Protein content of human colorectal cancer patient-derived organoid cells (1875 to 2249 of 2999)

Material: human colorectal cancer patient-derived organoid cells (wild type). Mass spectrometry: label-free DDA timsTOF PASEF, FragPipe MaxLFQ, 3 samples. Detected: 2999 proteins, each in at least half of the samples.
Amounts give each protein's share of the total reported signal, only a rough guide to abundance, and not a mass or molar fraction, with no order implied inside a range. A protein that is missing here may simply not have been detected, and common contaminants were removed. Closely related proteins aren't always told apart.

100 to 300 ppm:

| gene | protein |
| --- | --- |
| AATF | Protein AATF |
| ABCF2 | ATP-binding cassette sub-family F member 2 |
| ABI1 | Abl interactor 1 |
| ACP1 | Low molecular weight phosphotyrosine protein phosphatase |
| ADNP | Activity-dependent neuroprotector homeobox protein |
| ADO | 2-aminoethanethiol dioxygenase |
| ADSL | Adenylosuccinate lyase |
| ALG5 | Dolichyl-phosphate beta-glucosyltransferase |
| ANKHD1 | Ankyrin repeat and KH domain-containing protein 1 |
| ANO6 | Anoctamin-6 |
| ANXA13 | Annexin A13 |
| APP | Amyloid-beta precursor protein |
| ARMC10 | Armadillo repeat-containing protein 10 |
| ATP5F1D | ATP synthase F(1) complex subunit delta, mitochondrial |
| ATP5MF | ATP synthase F(0) complex subunit f, mitochondrial |
| BAG2 | BAG family molecular chaperone regulator 2 |
| CAAP1 | Caspase activity and apoptosis inhibitor 1 |
| CCDC9 | Coiled-coil domain-containing protein 9 |
| CCDC91 | Coiled-coil domain-containing protein 91 |
| CD2AP | CD2-associated protein |
| CDK5RAP3 | CDK5 regulatory subunit-associated protein 3 |
| CEBPZ | CCAAT/enhancer-binding protein zeta |
| CENPV | Centromere protein V |
| CHCHD6 | MICOS complex subunit MIC25 |
| CIAPIN1 | Anamorsin |
| CLUH | Clustered mitochondria protein homolog |
| CNOT9 | CCR4-NOT transcription complex subunit 9 |
| COPS5 | COP9 signalosome complex subunit 5 |
| DDX21 | Nucleolar RNA helicase 2 |
| DFFA | DNA fragmentation factor subunit alpha |
| DIP2B | Disco-interacting protein 2 homolog B |
| DUT | Deoxyuridine 5'-triphosphate nucleotidohydrolase, mitochondrial |
| EIF3J | Eukaryotic translation initiation factor 3 subunit J |
| ENOPH1 | Enolase-phosphatase E1 |
| EPS8 | Epidermal growth factor receptor kinase substrate 8 |
| ERGIC1 | Endoplasmic reticulum-Golgi intermediate compartment protein 1 |
| ESYT2 | Extended synaptotagmin-2 |
| FARP1 | FERM, ARHGEF and pleckstrin domain-containing protein 1 |
| FECH | Ferrochelatase, mitochondrial |
| FGD4 | FYVE, RhoGEF and PH domain-containing protein 4 |
| FTSJ3 | pre-rRNA 2'-O-ribose RNA methyltransferase FTSJ3 |
| GALNT1 | Polypeptide N-acetylgalactosaminyltransferase 1 |
| GBE1 | 1,4-alpha-glucan-branching enzyme |
| GCLM | Glutamate--cysteine ligase regulatory subunit |
| GID8 | Glucose-induced degradation protein 8 homolog |
| GLYR1 | Cytokine-like nuclear factor N-PAC |
| GPKOW | G-patch domain and KOW motifs-containing protein |
| GRWD1 | Glutamate-rich WD repeat-containing protein 1 |
| GTF2F1 | General transcription factor IIF subunit 1 |
| GTPBP4 | GTP-binding protein 4 |
| HGS | Hepatocyte growth factor-regulated tyrosine kinase substrate |
| HLA-A | HLA class I histocompatibility antigen, A alpha chain |
| HYPK | Huntingtin-interacting protein K |
| IDE | Insulin-degrading enzyme |
| ILVBL | 2-hydroxyacyl-CoA lyase 2 |
| ISOC1 | Isochorismatase domain-containing protein 1 |
| KIF13B | Kinesin-like protein KIF13B |
| KRAS | GTPase KRas |
| LAMA5 | Laminin subunit alpha-5 |
| LARP4B | La-related protein 4B |
| LGMN | Legumain |
| LNPEP | Leucyl-cystinyl aminopeptidase |
| MAOA | Amine oxidase [flavin-containing] A |
| MAP2K3 | Dual specificity mitogen-activated protein kinase kinase 3 |
| MAVS | Mitochondrial antiviral-signaling protein |
| MGMT | Methylated-DNA--protein-cysteine methyltransferase |
| MPHOSPH10 | U3 small nucleolar ribonucleoprotein protein MPP10 |
| MPRIP | Myosin phosphatase Rho-interacting protein |
| MRPL39 | Large ribosomal subunit protein mL39 |
| MRPS10 | Small ribosomal subunit protein uS10m |
| MRPS27 | Small ribosomal subunit protein mS27 |
| MRPS34 | Small ribosomal subunit protein mS34 |
| MTX1 | Metaxin-1 |
| MYH10 | Myosin-10 |
| NAE1 | NEDD8-activating enzyme E1 regulatory subunit |
| NDUFB7 | NADH dehydrogenase [ubiquinone] 1 beta subcomplex subunit 7 |
| NELFE | Negative elongation factor E |
| NOP16 | Nucleolar protein 16 |
| NT5C | 5'(3')-deoxyribonucleotidase, cytosolic type |
| NT5DC3 | 5'-nucleotidase domain-containing protein 3 |
| NUDT15 | Nucleotide triphosphate diphosphatase NUDT15 |
| NUDT4 | Diphosphoinositol polyphosphate phosphohydrolase 2 |
| NUP54 | Nucleoporin p54 |
| OSBPL3 | Oxysterol-binding protein-related protein 3 |
| OXCT1 | Succinyl-CoA:3-ketoacid coenzyme A transferase 1, mitochondrial |
| OXSR1 | Serine/threonine-protein kinase OSR1 |
| P4HA1 | Prolyl 4-hydroxylase subunit alpha-1 |
| PAPSS1 | Bifunctional 3'-phosphoadenosine 5'-phosphosulfate synthase 1 |
| PATJ | InaD-like protein |
| PCCB | Propionyl-CoA carboxylase beta chain, mitochondrial |
| PCYT1B | Choline-phosphate cytidylyltransferase B |
| PDCD10 | Programmed cell death protein 10 |
| PDHX | Pyruvate dehydrogenase protein X component, mitochondrial |
| PHC2 | Polyhomeotic-like protein 2 |
| PLEKHS1 | Pleckstrin homology domain-containing family S member 1 |
| PLS3 | Plastin-3 |
| PNPLA6 | Patatin-like phospholipase domain-containing protein 6 |
| POFUT1 | GDP-fucose protein O-fucosyltransferase 1 |
| POLDIP2 | Polymerase delta-interacting protein 2 |
| POLR2B | DNA-directed RNA polymerase II subunit RPB2 |
| PPIL2 | RING-type E3 ubiquitin-protein ligase PPIL2 |
| PPP3CA | Protein phosphatase 3 catalytic subunit alpha |
| PPP3R1 | Calcineurin subunit B type 1 |
| PRKAR1A | cAMP-dependent protein kinase type I-alpha regulatory subunit |
| PSMB4 | Proteasome subunit beta type-4 |
| RAB22A | Ras-related protein Rab-22A |
| RAB4A | Ras-related protein Rab-4A |
| RAE1 | mRNA export factor RAE1 |
| RNF114 | E3 ubiquitin-protein ligase RNF114 |
| RO60 | RNA-binding protein RO60 |
| RPL27A | Large ribosomal subunit protein uL15 |
| RRP12 | RRP12-like protein |
| SDF2L1 | Stromal cell-derived factor 2-like protein 1 |
| SF3B6 | Splicing factor 3B subunit 6 |
| SKIC8 | Superkiller complex protein 8 |
| SMARCC1 | SWI/SNF complex subunit SMARCC1 |
| SNX2 | Sorting nexin-2 |
| SNX6 | Sorting nexin-6 |
| SPARC | SPARC |
| SREK1 | Splicing regulatory glutamine/lysine-rich protein 1 |
| TACO1 | Translational activator of cytochrome c oxidase 1 |
| TAF10 | Transcription initiation factor TFIID subunit 10 |
| TGOLN2 | Trans-Golgi network integral membrane protein 2 |
| TMEM43 | Transmembrane protein 43 |
| TNPO3 | Transportin-3 |
| TOP2B | DNA topoisomerase 2-beta |
| TRMT11 | tRNA (guanine(10)-N(2))-methyltransferase TRMT11 |
| TSPAN6 | Tetraspanin-6 |
| UBA52 | Ubiquitin-ribosomal protein eL40 fusion protein |
| VPS25 | Vacuolar protein-sorting-associated protein 25 |
| VRK1 | Serine/threonine-protein kinase VRK1 |
| WDR18 | WD repeat-containing protein 18 |
| WDR3 | WD repeat-containing protein 3 |
| XPOT | Exportin-T |
| ZC3H14 | Zinc finger CCCH domain-containing protein 14 |

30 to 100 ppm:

| gene | name |
| --- | --- |
| ABR | Active breakpoint cluster region-related protein |
| ACOX1 | Peroxisomal acyl-coenzyme A oxidase 1 |
| ACSM3 | Acyl-coenzyme A synthetase ACSM3, mitochondrial |
| ADD1 | Alpha-adducin |
| ADD3 | Gamma-adducin |
| AIMP2 | Aminoacyl tRNA synthase complex-interacting multifunctional protein 2 |
| AKR1B10 | Aldo-keto reductase family 1 member B10 |
| AKT1 | RAC-alpha serine/threonine-protein kinase |
| ALG2 | Alpha-1,3/1,6-mannosyltransferase ALG2 |
| AMPD2 | AMP deaminase 2 |
| AP1M1 | AP-1 complex subunit mu-1 |
| AP2S1 | AP-2 complex subunit sigma |
| AP3B1 | AP-3 complex subunit beta-1 |
| APEH | Acylamino-acid-releasing enzyme |
| ARFGAP1 | ADP-ribosylation factor GTPase-activating protein 1 |
| ARFGEF1 | Brefeldin A-inhibited guanine nucleotide-exchange protein 1 |
| ARHGAP17 | Rho GTPase-activating protein 17 |
| ARHGEF12 | Rho guanine nucleotide exchange factor 12 |
| ARL8A | ADP-ribosylation factor-like protein 8A |
| ASCC3 | Activating signal cointegrator 1 complex subunit 3 |
| ATAD1 | Outer mitochondrial transmembrane helix translocase |
| ATP6V1C1 | V-type proton ATPase subunit C 1 |
| ATP6V1G1 | V-type proton ATPase subunit G 1 |
| ATXN10 | Ataxin-10 |
| BAG6 | Large proline-rich protein BAG6 |
| BAIAP2 | BAR/IMD domain-containing adapter protein 2 |
| BCL2L14 | Apoptosis facilitator Bcl-2-like protein 14 |
| BOD1L1 | Biorientation of chromosomes in cell division protein 1-like 1 |
| BOP1 | Ribosome biogenesis protein BOP1 |
| CA12 | Carbonic anhydrase 12 |
| CBFB | Core-binding factor subunit beta |
| CCDC124 | Coiled-coil domain-containing protein 124 |
| CCDC25 | Coiled-coil domain-containing protein 25 |
| CCDC51 | Mitochondrial potassium channel |
| CD109 | CD109 antigen |
| CDCP1 | CUB domain-containing protein 1 |
| CERT1 | Ceramide transfer protein |
| CINP | Cyclin-dependent kinase 2-interacting protein |
| CLASP1 | CLIP-associating protein 1 |
| CLIP2 | CAP-Gly domain-containing linker protein 2 |
| CLTB | Clathrin light chain B |
| CNNM3 | Metal transporter CNNM3 |
| COG3 | Conserved oligomeric Golgi complex subunit 3 |
| COL4A2 | Collagen alpha-2(IV) chain |
| COPS7B | COP9 signalosome complex subunit 7b |
| COQ8A | Atypical kinase COQ8A, mitochondrial |
| CORO2A | Coronin-2A |
| COX4I1 | Cytochrome c oxidase subunit 4 isoform 1, mitochondrial |
| CPPED1 | Serine/threonine-protein phosphatase CPPED1 |
| CPSF2 | Cleavage and polyadenylation specificity factor subunit 2 |
| CTNNBL1 | Beta-catenin-like protein 1 |
| CYB5B | Cytochrome b5 type B |
| CYB5R2 | NADH-cytochrome b5 reductase 2 |
| CYP20A1 | Cytochrome P450 20A1 |
| DARS2 | Aspartate--tRNA ligase, mitochondrial |
| DCUN1D1 | DCN1-like protein 1 |
| DDR1 | Epithelial discoidin domain-containing receptor 1 |
| DDRGK1 | DDRGK domain-containing protein 1 |
| DHRS7B | Dehydrogenase/reductase SDR family member 7B |
| DIAPH1 | Protein diaphanous homolog 1 |
| DIAPH2 | Protein diaphanous homolog 2 |
| DIDO1 | Death-inducer obliterator 1 |
| DIS3 | Exosome complex exonuclease RRP44 |
| DNAJC11 | DnaJ homolog subfamily C member 11 |
| DPYSL4 | Dihydropyrimidinase-related protein 4 |
| EFNB1 | Ephrin-B1 |
| ELAC2 | Zinc phosphodiesterase ELAC protein 2 |
| ELP1 | Elongator complex protein 1 |
| EMC1 | ER membrane protein complex subunit 1 |
| EMC8 | ER membrane protein complex subunit 8 |
| EML2 | Echinoderm microtubule-associated protein-like 2 |
| EPHA2 | Ephrin type-A receptor 2 |
| EPHX1 | Epoxide hydrolase 1 |
| ERGIC2 | Endoplasmic reticulum-Golgi intermediate compartment protein 2 |
| ETHE1 | Persulfide dioxygenase ETHE1, mitochondrial |
| EXOC1 | Exocyst complex component 1 |
| EXOC3 | Exocyst complex component 3 |
| EXOC8 | Exocyst complex component 8 |
| FAM83F | Protein FAM83F |
| FIP1L1 | Pre-mRNA 3'-end-processing factor FIP1 |
| FKBP2 | Peptidyl-prolyl cis-trans isomerase FKBP2 |
| FKBP5 | Peptidyl-prolyl cis-trans isomerase FKBP5 |
| FLOT1 | Flotillin-1 |
| GAN | Gigaxonin |
| GCNT3 | Beta-1,3-galactosyl-O-glycosyl-glycoprotein beta-1,6-N-acetylglucosaminyltransferase 3 |
| GLTP | Glycolipid transfer protein |
| GMPPB | Mannose-1-phosphate guanylyltransferase catalytic subunit beta |
| GMPR2 | GMP reductase 2 |
| GNS | N-acetylglucosamine-6-sulfatase |
| GOLGA3 | Golgin subfamily A member 3 |
| GOLGA4 | Golgin subfamily A member 4 |
| GOLGB1 | Golgin subfamily B member 1 |
| GPD1L | Glycerol-3-phosphate dehydrogenase 1-like protein |
| GPS1 | COP9 signalosome complex subunit 1 |
| GPT2 | Alanine aminotransferase 2 |
| GYG1 | Glycogenin-1 |
| H6PD | GDH/6PGL endoplasmic bifunctional protein |
| HDAC2 | Histone deacetylase 2 |
| HDDC2 | 5'-deoxynucleotidase HDDC2 |
| HMBS | Porphobilinogen deaminase |
| HMG20A | High mobility group protein 20A |
| HSF1 | Heat shock factor protein 1 |
| HTATIP2 | Protein HTATIP2 |
| IPO4 | Importin-4 |
| ISCU | Iron-sulfur cluster assembly enzyme ISCU |
| ITGAV | Integrin alpha-V |
| ITGB5 | Integrin beta-5 |
| ITPRID2 | Protein ITPRID2 |
| LAMP1 | Lysosome-associated membrane glycoprotein 1 |
| LANCL2 | LanC-like protein 2 |
| LIN7C | Protein lin-7 homolog C |
| LLPH | Protein LLP homolog |
| LSM14A | Protein LSM14 homolog A |
| LYZ | Lysozyme C |
| MBNL1 | Muscleblind-like protein 1 |
| MET | Hepatocyte growth factor receptor |
| MFF | Mitochondrial fission factor |
| MRI1 | Methylthioribose-1-phosphate isomerase |
| MRPL11 | Large ribosomal subunit protein uL11m |
| MRPS24 | Small ribosomal subunit protein uS3m |
| MRPS30 | Large ribosomal subunit protein mL65 |
| MRPS7 | Small ribosomal subunit protein uS7m |
| MT-ND4 | NADH-ubiquinone oxidoreductase chain 4 |
| MTHFD1L | Monofunctional C1-tetrahydrofolate synthase, mitochondrial |
| MTX2 | Metaxin-2 |
| MUC13 | Mucin-13 |
| NAA25 | N-alpha-acetyltransferase 25, NatB auxiliary subunit |
| NADSYN1 | Glutamine-dependent NAD(+) synthetase |
| NAPG | Gamma-soluble NSF attachment protein |
| NAPRT | Nicotinate phosphoribosyltransferase |
| NDC1 | Nucleoporin NDC1 |
| NDRG3 | Protein NDRG3 |
| NDUFA7 | NADH dehydrogenase [ubiquinone] 1 alpha subcomplex subunit 7 |
| NEBL | Nebulette |
| NEK9 | Serine/threonine-protein kinase Nek9 |
| NIFK | MKI67 FHA domain-interacting nucleolar phosphoprotein |
| NUMB | Protein numb homolog |
| NUP210 | Nuclear pore membrane glycoprotein 210 |
| NUP35 | Nucleoporin NUP35 |
| OGT | UDP-N-acetylglucosamine--peptide N-acetylglucosaminyltransferase 110 kDa subunit |
| PACSIN3 | Protein kinase C and casein kinase substrate in neurons protein 3 |
| PAIP1 | Polyadenylate-binding protein-interacting protein 1 |
| PAPOLA | Poly(A) polymerase alpha |
| PCCA | Propionyl-CoA carboxylase alpha chain, mitochondrial |
| PDK3 | [Pyruvate dehydrogenase (acetyl-transferring)] kinase isozyme 3, mitochondrial |
| PDS5A | Sister chromatid cohesion protein PDS5 homolog A |
| PDS5B | Sister chromatid cohesion protein PDS5 homolog B |
| PGRMC2 | Membrane-associated progesterone receptor component 2 |
| PHF3 | PHD finger protein 3 |
| PIP4K2A | Phosphatidylinositol 5-phosphate 4-kinase type-2 alpha |
| PKP4 | Plakophilin-4 |
| PLAUR | Urokinase plasminogen activator surface receptor |
| POLR2A | DNA-directed RNA polymerase II subunit RPB1 |
| PPIG | Peptidyl-prolyl cis-trans isomerase G |
| PPM1A | Protein phosphatase 1A |
| PPP1R2 | Protein phosphatase inhibitor 2 |
| PPP4R2 | Serine/threonine-protein phosphatase 4 regulatory subunit 2 |
| PRKCI | Protein kinase C iota type |
| PROCR | Endothelial protein C receptor |
| PTCD3 | Small ribosomal subunit protein mS39 |
| PTGR2 | Prostaglandin reductase 2 |
| PTK2 | Focal adhesion kinase 1 |
| PTPN12 | Tyrosine-protein phosphatase non-receptor type 12 |
| PTPN23 | Tyrosine-protein phosphatase non-receptor type 23 |
| PUS1 | Pseudouridylate synthase 1 homolog |
| RAB1C | Putative Ras-related protein Rab-1C |
| RAB27B | Ras-related protein Rab-27B |
| RAB3GAP2 | Rab3 GTPase-activating protein non-catalytic subunit |
| RBP1 | Retinol-binding protein 1 |
| RHOT2 | Mitochondrial Rho GTPase 2 |
| RIC8A | Chaperone Ric-8A |
| RNF2 | E3 ubiquitin-protein ligase RING2 |
| RPRD1A | Regulation of nuclear pre-mRNA domain-containing protein 1A |
| RRS1 | Ribosome biogenesis regulatory protein homolog |
| RUFY1 | RUN and FYVE domain-containing protein 1 |
| SARS2 | Serine--tRNA ligase, mitochondrial |
| SCAMP1 | Secretory carrier-associated membrane protein 1 |
| SCAMP2 | Secretory carrier-associated membrane protein 2 |
| SCYL2 | SCY1-like protein 2 |
| SEC22B | Vesicle-trafficking protein SEC22b |
| SEC24B | Protein transport protein Sec24B |
| SELENBP1 | Methanethiol oxidase |
| SELENOO | Protein adenylyltransferase SelO, mitochondrial |
| SEPTIN10 | Septin-10 |
| SETD7 | Histone-lysine N-methyltransferase SETD7 |
| SH3GLB1 | Endophilin-B1 |
| SHTN1 | Shootin-1 |
| SLC44A1 | Choline transporter-like protein 1 |
| SLC4A7 | Sodium bicarbonate cotransporter 3 |
| SMARCA2 | SWI/SNF-related matrix-associated actin-dependent regulator of chromatin subfamily A member 2 |
| SMNDC1 | Survival of motor neuron-related-splicing factor 30 |
| SNX1 | Sorting nexin-1 |
| SNX3 | Sorting nexin-3 |
| SNX5 | Sorting nexin-5 |
| SON | Protein SON |
| SPAG1 | Sperm-associated antigen 1 |
| SPTBN2 | Spectrin beta chain, non-erythrocytic 2 |
| SRP19 | Signal recognition particle 19 kDa protein |
| SRP54 | Signal recognition particle subunit SRP54 |
| SRP72 | Signal recognition particle subunit SRP72 |
| SRSF4 | Serine/arginine-rich splicing factor 4 |
| STAG2 | Cohesin subunit SA-2 |
| STAT3 | Signal transducer and activator of transcription 3 |
| STAT6 | Signal transducer and activator of transcription 6 |
| STIM1 | Stromal interaction molecule 1 |
| STRN3 | Striatin-3 |
| SUMF2 | Inactive C-alpha-formylglycine-generating enzyme 2 |
| SUN2 | SUN domain-containing protein 2 |
| SYK | Tyrosine-protein kinase SYK |
| SYMPK | Symplekin |
| TAP2 | Antigen peptide transporter 2 |
| TBC1D15 | TBC1 domain family member 15 |
| TBCD | Tubulin-specific chaperone D |
| TBRG4 | FAST kinase domain-containing protein 4 |
| TERF2IP | Telomeric repeat-binding factor 2-interacting protein 1 |
| THG1L | Probable tRNA(His) guanylyltransferase |
| THOC1 | THO complex subunit 1 |
| THYN1 | Thymocyte nuclear protein 1 |
| TIMM8A | Mitochondrial import inner membrane translocase subunit Tim8 A |
| TOM1 | Target of Myb1 membrane trafficking protein |
| TP53RK | EKC/KEOPS complex subunit TP53RK |
| TPM2 | Tropomyosin beta chain |
| TPMT | Thiopurine S-methyltransferase |
| TRIM33 | E3 ubiquitin-protein ligase TRIM33 |
| TRMT10C | tRNA methyltransferase 10 homolog C |
| TTC39B | Tetratricopeptide repeat protein 39B |
| TUBB3 | Tubulin beta-3 chain |
| TXN2 | Thioredoxin, mitochondrial |
| UACA | Uveal autoantigen with coiled-coil domains and ankyrin repeats |
| UBAP2L | Ubiquitin-associated protein 2-like |
| UBE2O | (E3-independent) E2 ubiquitin-conjugating enzyme |
| UNG | Uracil-DNA glycosylase |
| USP47 | Ubiquitin carboxyl-terminal hydrolase 47 |
| VBP1 | Prefoldin subunit 3 |
| VPS37B | Vacuolar protein sorting-associated protein 37B |
| WASHC4 | WASH complex subunit 4 |
| WBP11 | WW domain-binding protein 11 |
| WDR4 | tRNA (guanine-N(7)-)-methyltransferase non-catalytic subunit WDR4 |
| WDR43 | WD repeat-containing protein 43 |
| WFS1 | Wolframin |